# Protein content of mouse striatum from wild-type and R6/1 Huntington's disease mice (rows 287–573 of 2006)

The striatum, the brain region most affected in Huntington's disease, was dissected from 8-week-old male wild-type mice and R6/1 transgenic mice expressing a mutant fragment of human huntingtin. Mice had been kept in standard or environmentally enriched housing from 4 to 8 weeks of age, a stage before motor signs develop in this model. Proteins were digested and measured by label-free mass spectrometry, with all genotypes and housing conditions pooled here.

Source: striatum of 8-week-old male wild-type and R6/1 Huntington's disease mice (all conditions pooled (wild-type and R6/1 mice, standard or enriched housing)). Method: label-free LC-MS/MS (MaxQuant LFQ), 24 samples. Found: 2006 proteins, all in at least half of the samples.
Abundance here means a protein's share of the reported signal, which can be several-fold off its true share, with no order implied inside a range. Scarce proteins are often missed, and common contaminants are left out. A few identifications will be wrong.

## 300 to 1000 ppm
- AP2-associated protein kinase 1 (Aak1)
- Cytosolic acyl coenzyme A thioester hydrolase (Acot7)
- Alpha-actinin-2 (Actn2)
- Alpha-centractin (Actr1a)
- Actin-related protein 2 (Actr2)
- Adenylate cyclase type 5 (Adcy5)
- S-adenosylhomocysteine hydrolase-like protein 1 (Ahcyl1)
- Adenylate kinase isoenzyme 1 (Ak1)
- A-kinase anchor protein 5 (Akap5)
- Aldo-keto reductase family 1 member A1 (Akr1a1)
- CD166 antigen (Alcam)
- Aldehyde dehydrogenase 1A1 (Aldh1a1)
- Cytosolic 10-formyltetrahydrofolate dehydrogenase (Aldh1l1)
- Succinate-semialdehyde dehydrogenase, mitochondrial (Aldh5a1)
- Annexin A5 (Anxa5)
- Actin-related protein 2/3 complex subunit 1A (Arpc1a)
- Actin-related protein 2/3 complex subunit 2 (Arpc2)
- Actin-related protein 2/3 complex subunit 4 (Arpc4)
- ATPase inhibitor, mitochondrial (Atp5if1)
- ATP synthase F(0) complex subunit e, mitochondrial (Atp5me)
- ATP synthase F(0) complex subunit g, mitochondrial (Atp5mg)
- ATP synthase peripheral stalk subunit F6, mitochondrial (Atp5pf)
- V-type proton ATPase subunit C 1 (Atp6v1c1)
- V-type proton ATPase subunit D (Atp6v1d)
- V-type proton ATPase subunit F (Atp6v1f)
- V-type proton ATPase subunit H (Atp6v1h)
- BAR/IMD domain-containing adapter protein 2 (Baiap2)
- Brevican core protein (Bcan)
- Myc box-dependent-interacting protein 1 (Bin1)
- Protein bassoon (Bsn)
- Cell adhesion molecule 2 (Cadm2)
- Calcium-dependent secretion activator 1 (Cadps)
- Calbindin (Calb1)
- Calreticulin (Calr)
- F-actin-capping protein subunit beta (Capzb)
- Carbonyl reductase [NADPH] 1 (Cbr1)
- T-complex protein 1 subunit gamma (Cct3)
- T-complex protein 1 subunit epsilon (Cct5)
- T-complex protein 1 subunit eta (Cct7)
- T-complex protein 1 subunit theta (Cct8)
- Clathrin light chain (Clta)
- Clathrin light chain B (Cltb)
- Coronin-1A (Coro1a)
- Cytochrome c oxidase subunit 5B, mitochondrial (Cox5b)
- Cytochrome c oxidase subunit 6C (Cox6c)
- Casein kinase II subunit alpha (Csnk2a1)
- Cysteine and glycine-rich protein 1 (Csrp1)
- C-terminal-binding protein 1 (Ctbp1)
- Catenin beta-1 (Ctnnb1)
- Cytoplasmic FMR1-interacting protein 2 (Cyfip2)
- Drebrin (Dbn1)
- Dynactin subunit 2 (Dctn2)
- N(G),N(G)-dimethylarginine dimethylaminohydrolase 1 (Ddah1)
- Disks large homolog 2 (Dlg2)
- Auxilin (Dnajc6)
- A-type potassium channel modulatory protein DPP6 (Dpp6)
- Dihydropyrimidinase-related protein 4 (Dpysl4)
- Destrin (Dstn)
- Elongation factor 1-gamma (Eef1g)
- EF-hand domain-containing protein D2 (Efhd2)
- Eukaryotic initiation factor 4A-II (Eif4a2)
- Band 4.1-like protein 1 (Epb41l1)
- S-formylglutathione hydrolase (Esd)
- Electron transfer flavoprotein subunit alpha, mitochondrial (Etfa)
- Fatty acid-binding protein, heart (Fabp3)
- Fatty acid-binding protein 5 (Fabp5)
- Fumarate hydratase, mitochondrial (Fh)
- Peptidyl-prolyl cis-trans isomerase FKBP1A (Fkbp1a)
- Glutamine amidotransferase-like class 1 domain-containing protein 3, mitochondrial (Gatd3)
- Glial fibrillary acidic protein (Gfap)
- Guanine nucleotide-binding protein G(i) subunit alpha-1 (Gnai1)
- Guanine nucleotide-binding protein G(olf) subunit alpha (Gnal)
- Guanine nucleotide-binding protein G(q) subunit alpha (Gnaq)
- Glutathione S-transferase P 1 (Gstp1/Gstp2)
- Heterogeneous nuclear ribonucleoprotein A1 (Hnrnpa1)
- Heterogeneous nuclear ribonucleoprotein H (Hnrnph1/Hnrnph2)
- Homer protein homolog 1 (Homer1)
- GTPase HRas (Hras)
- Endoplasmin (Hsp90b1)
- Heat shock 70 kDa protein 4L (Hspa4l)
- Inositol monophosphatase 1 (Impa1)
- Limbic system-associated membrane protein (Lsamp)
- Dual specificity mitogen-activated protein kinase kinase 1 (Map2k1)
- Microtubule-associated protein RP/EB family member 3 (Mapre3)
- Matrin-3 (Matr3)
- NADP-dependent malic enzyme, mitochondrial (Me3)
- Myotrophin (Mtpn)
- Alpha-soluble NSF attachment protein (Napa)
- Gamma-soluble NSF attachment protein (Napg)
- Neurocan core protein (Ncan)
- Nucleolin (Ncl)
- NADH dehydrogenase [ubiquinone] 1 alpha subcomplex subunit 5 (Ndufa5)
- NADH dehydrogenase [ubiquinone] 1 alpha subcomplex subunit 8 (Ndufa8)
- NADH dehydrogenase [ubiquinone] 1 beta subcomplex subunit 10 (Ndufb10)
- NADH dehydrogenase [ubiquinone] 1 beta subcomplex subunit 4 (Ndufb4)
- NADH dehydrogenase [ubiquinone] iron-sulfur protein 2, mitochondrial (Ndufs2)
- Protein NipSnap homolog 1 (Nipsnap1)
- Neurotrimin (Ntm)
- Ogdhl protein (Ogdhl)
- Oxidation resistance protein 1 (Oxr1)
- Parkinson disease protein 7 homolog (Park7)
- cGMP-dependent 3',5'-cyclic phosphodiesterase (Pde2a)
- Chronophin (Pdxp)
- Astrocytic phosphoprotein PEA-15 (Pea15)
- ATP-dependent 6-phosphofructokinase, liver type (Pfkl)
- Profilin-1 (Pfn1)
- PHD finger protein 24 (Phf24)
- D-3-phosphoglycerate dehydrogenase (Phgdh)
- Phytanoyl-CoA hydroxylase-interacting protein (Phyhip)
- Protein phosphatase 1 regulatory subunit 7 (Ppp1r7)
- Serine/threonine-protein phosphatase 2A catalytic subunit alpha isoform (Ppp2ca)
- Thioredoxin-dependent peroxide reductase, mitochondrial (Prdx3)
- Phosphoserine aminotransferase (Psat1)
- Transcriptional activator protein Pur-alpha (Pura)
- Ras-related protein Rab-10 (Rab10)
- Ras-related protein Rab-11B (Rab11b)
- Ras-related protein Rab-14 (Rab14)
- Ras-related protein Rab-7a (Rab7a)
- GTP-binding nuclear protein Ran (Ran)
- Ras-related protein Rap-1b (Rap1b)
- Rap1 GTPase-GDP dissociation stimulator 1 (Rap1gds1)
- Rho-related GTP-binding protein RhoB (Rhob)
- Reticulon-3 (Rtn3)
- Septin-8 (Septin8)
- 14-3-3 protein sigma (Sfn)
- Splicing factor, proline- and glutamine-rich (Sfpq)
- Endophilin-A1 (Sh3gl2)
- Endophilin-B2 (Sh3glb2)
- SH3 and multiple ankyrin repeat domains protein 3 (Shank3)
- Tyrosine-protein phosphatase non-receptor type substrate 1 (Sirpa)
- Solute carrier family 12 member 5 (Slc12a5)
- Vesicular glutamate transporter 1 (Slc17a7)
- Electrogenic sodium bicarbonate cotransporter 1 (Slc4a4)
- Superoxide dismutase [Cu-Zn] (Sod1)
- SRC kinase signaling inhibitor 1 (Srcin1)
- Serine racemase (Srr)
- Stress-induced-phosphoprotein 1 (Stip1)
- Stathmin (Stmn1)
- Succinate--CoA ligase [ADP/GDP-forming] subunit alpha, mitochondrial (Suclg1)
- Ras/Rap GTPase-activating protein SynGAP (Syngap1)
- Synaptopodin (Synpo)
- Synaptophysin (Syp)
- Transaldolase (Taldo1)
- T-complex protein 1 subunit alpha (Tcp1)
- Serotransferrin (Tf)
- Tyrosine 3-monooxygenase (Th)
- Mitochondrial import receptor subunit TOM70 (Tomm70)
- Ubiquitin-conjugating enzyme E2 N (Ube2n)
- Cytochrome b-c1 complex subunit 9 (Uqcr10)
- Cytochrome b-c1 complex subunit 7 (Uqcrb)
- Cytochrome b-c1 complex subunit 6, mitochondrial (Uqcrh)
- Vacuolar protein sorting-associated protein 35 (Vps35)
- Visinin-like protein 1 (Vsnl1)
- Actin-binding protein WASF1 (Wasf1)

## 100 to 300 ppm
- Actin, alpha skeletal muscle (ACTA1)
- Alpha-actinin-4 (Actn4)
- Adenosylhomocysteinase (Ahcy)
- Aldo-keto reductase family 1 member B1 (Akr1b1)
- Aldehyde dehydrogenase, mitochondrial (Aldh2)
- Ankyrin-3 (Ank3)
- Annexin A6 (Anxa6)
- AP-1 complex subunit beta-1 (Ap1b1)
- Actin-related protein 2/3 complex subunit 5-like protein (Arpc5l)
- Isoaspartyl peptidase/L-asparaginase (Asrgl1)
- Atlastin-1 (Atl1)
- Calcium-transporting ATPase (Atp2b3)
- D-beta-hydroxybutyrate dehydrogenase, mitochondrial (Bdh1)
- Complement component 1 Q subcomponent-binding protein, mitochondrial (C1qbp)
- Cell adhesion molecule 3 (Cadm3)
- Calnexin (Canx)
- Adenylyl cyclase-associated protein 2 (Cap2)
- T-complex protein 1 subunit delta (Cct4)
- Leukocyte surface antigen CD47 (Cd47)
- CD81 antigen (Cd81)
- Cell cycle exit and neuronal differentiation protein 1 (Cend1)
- CDGSH iron-sulfur domain-containing protein 1 (Cisd1)
- Claudin-11 (Cldn11)
- UMP-CMP kinase (Cmpk1)
- CB1 cannabinoid receptor-interacting protein 1 (Cnrip1)
- Contactin-associated protein 1 (Cntnap1)
- Coronin-1C (Coro1c)
- Coactosin-like protein (Cotl1)
- Copine-5 (Cpne5)
- Catenin alpha-2 (Ctnna2)
- Src substrate cortactin (Cttn)
- Serine/threonine-protein kinase DCLK1 (Dclk1)
- Dynactin subunit 1 (Dctn1)
- Dihydrolipoyllysine-residue succinyltransferase component of 2-oxoglutarate dehydrogenase complex, mitochondrial (Dlst)
- Dynamin-3 (Dnm3)
- Enoyl-CoA hydratase, mitochondrial (Echs1)
- Glycerophosphocholine cholinephosphodiesterase ENPP6 (Enpp6)
- Band 4.1-like protein 2 (Epb41l2)
- Electron transfer flavoprotein subunit beta (Etfb)
- Neutral alpha-glucosidase AB (Ganab)
- Glyoxalase domain-containing protein 4 (Glod4)
- Glutaredoxin-3 (Glrx3)
- Glycolipid transfer protein (Gltp)
- Glia maturation factor beta (Gmfb)
- Guanine nucleotide-binding protein G(z) subunit alpha (Gnaz)
- Guanine nucleotide-binding protein subunit beta-5 (Gnb5)
- Glycerol-3-phosphate dehydrogenase 1-like protein (Gpd1l)
- Gephyrin (Gphn)
- Glutathione S-transferase Mu 5 (Gstm5)
- Histone H2A type 1-E (H2ac8/H2ac4/H2ac15/…)
- Trifunctional enzyme subunit alpha, mitochondrial (Hadha)
- Haloacid dehalogenase-like hydrolase domain-containing protein 2 (Hdhd2)
- Adenosine 5'-monophosphoramidase HINT1 (Hint1)
- High mobility group protein B1 (Hmgb1)
- Heterogeneous nuclear ribonucleoproteins C1/C2 (Hnrnpc)
- Heterogeneous nuclear ribonucleoprotein D0 (Hnrnpd)
- Heterogeneous nuclear ribonucleoprotein L (Hnrnpl)
- Heterogeneous nuclear ribonucleoprotein M (Hnrnpm)
- Hypoxanthine-guanine phosphoribosyltransferase (Hprt1)
- 3-hydroxyacyl-CoA dehydrogenase type-2 (Hsd17b10)
- Isocitrate dehydrogenase [NADP], mitochondrial (Idh2)
- Inositol 1,4,5-trisphosphate-gated calcium channel ITPR1 (Itpr1)
- Importin subunit beta-1 (Kpnb1)
- Neural cell adhesion molecule L1 (L1cam)
- Glutathione S-transferase LANCL1 (Lancl1)
- Mitochondrial proton/calcium exchanger protein (Letm1)
- Leucine-rich glioma-inactivated protein 1 (Lgi1)
- Microtubule-associated protein RP/EB family member 2 (Mapre2)
- Myristoylated alanine-rich C-kinase substrate (Marcks)
- Glutathione S-transferase 3, mitochondrial (Mgst3)
- Mitochondrial carrier homolog 2 (Mtch2)
- Microtubule cross-linking factor 3 (Mtcl3)
- Myosin light polypeptide 6 (Myl6)
- Nucleosome assembly protein 1-like 4 (Nap1l4)
- Neural cell adhesion molecule 2 (Ncam2)
- Nck-associated protein 1 (Nckap1)
- NADH dehydrogenase [ubiquinone] 1 alpha subcomplex subunit 13 (Ndufa13)
- NADH dehydrogenase [ubiquinone] 1 alpha subcomplex subunit 6 (Ndufa6)
- NADH dehydrogenase [ubiquinone] 1 beta subcomplex subunit 5, mitochondrial (Ndufb5)
- NADH dehydrogenase [ubiquinone] iron-sulfur protein 6, mitochondrial (Ndufs6)
- NADH dehydrogenase [ubiquinone] flavoprotein 2, mitochondrial (Ndufv2)
- Adaptin ear-binding coat-associated protein 1 (Necap1)
- Na(+)/H(+) exchange regulatory cofactor NHE-RF1 (Nherf1)
- Nucleoside diphosphate kinase A (Nme1)
- Neuronal cell adhesion molecule (Nrcam)
- Neurogranin (Nrgn)
- Oligodendrocyte-myelin glycoprotein (Omg)
- Opioid-binding protein/cell adhesion molecule-like (Opcml)
- Protein disulfide-isomerase (P4hb)
- Polyadenylate-binding protein 1 (Pabpc1)
- Platelet-activating factor acetylhydrolase IB subunit beta (Pafah1b1)
- Platelet-activating factor acetylhydrolase IB subunit alpha2 (Pafah1b2)
- Serine/threonine-protein kinase PAK 1 (Pak1)
- Protein piccolo (Pclo)
- Profilin-2 (Pfn2)
- Phosphoglucomutase-1 (Pgm1)
- Glucose 1,6-bisphosphate synthase (Pgm2l1)
- Membrane-associated progesterone receptor component 1 (Pgrmc1)
- Inorganic pyrophosphatase (Ppa1)
- Serine/threonine-protein phosphatase PP1-beta catalytic subunit (Ppp1cb)
- Protein phosphatase 1, regulatory subunit 9A (Ppp1r9a)
- Proteasome subunit alpha type-6 (Psma6)
- Proteasome subunit alpha type-7 (Psma7/Psma8)
- 26S proteasome non-ATPase regulatory subunit 3 (Psmd3)
- Parathymosin (Ptms)
- Receptor-type tyrosine-protein phosphatase zeta (Ptprz1)
- Dihydropteridine reductase (Qdpr)
- Small ribosomal subunit protein RACK1 (Rack1)
- Ras-related protein Rap-2b (Rap2b)
- Rabphilin-3A (Rph3a)
- Large ribosomal subunit protein P1 (Rplp1)
- Large ribosomal subunit protein P2 (Rplp2)
- Small ribosomal subunit protein uS3 (Rps3)
- Small ribosomal subunit protein eS7 (Rps7)
- Small ribosomal subunit protein uS2 (Rpsa)
- Serine--tRNA ligase, cytoplasmic (Sars1)
- Succinate dehydrogenase [ubiquinone] iron-sulfur subunit, mitochondrial (Sdhb)
- Septin-6 (Septin6)
- S-phase kinase-associated protein 1 (Skp1)
- Sodium- and chloride-dependent GABA transporter 3 (Slc6a11)
- Sodium/calcium exchanger 2 (Slc8a2)
- Serine/arginine-rich splicing factor 3 (Srsf3)
- Striatin (Strn)
- Synaptic vesicle glycoprotein 2B (Sv2b)
- Heterogeneous nuclear ribonucleoprotein Q (Syncrip)
- Synaptogyrin-3 (Syngr3)
- Synaptotagmin-2 (Syt2)
- Thymosin beta-4 (Tmsb4x)
- Tropomyosin 1, alpha, isoform CRA_i (Tpm1)
- Thioredoxin (Txn)
- Cytochrome b-c1 complex subunit 8 (Uqcrq)
- Vimentin (Vim)
- WD repeat-containing protein 7 (Wdr7)